# Drosophila melanogaster CG8003, CG8003, isoform A

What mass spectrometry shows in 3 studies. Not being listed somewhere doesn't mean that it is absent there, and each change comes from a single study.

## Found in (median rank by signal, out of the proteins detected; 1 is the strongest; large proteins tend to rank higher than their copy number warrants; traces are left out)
  S2R+ cells [rank 700 of 4200 (1 study)]
  whole body [rank 1500 of 3100 (1 study)]

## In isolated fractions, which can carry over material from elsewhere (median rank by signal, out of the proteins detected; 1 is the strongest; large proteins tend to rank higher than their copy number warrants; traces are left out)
  S2 cells, lipid droplets [rank 630 of 4100 (1 study)]